== Chlamydomonas reinhardtii V-type proton ATPase subunit H (CHLRE_01g027800v5) ==

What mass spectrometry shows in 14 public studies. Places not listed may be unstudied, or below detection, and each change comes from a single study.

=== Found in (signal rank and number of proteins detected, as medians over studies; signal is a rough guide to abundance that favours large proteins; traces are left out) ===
  cultured cells [rank 650 of 2600 (12 studies, middle half 460 to 700)]

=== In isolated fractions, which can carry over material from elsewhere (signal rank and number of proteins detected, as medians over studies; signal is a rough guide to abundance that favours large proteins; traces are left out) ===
  cultured cells, membranes [rank 250 of 1800 (1 study)]
  cultured cells, thylakoids [rank 420 of 2200 (1 study)]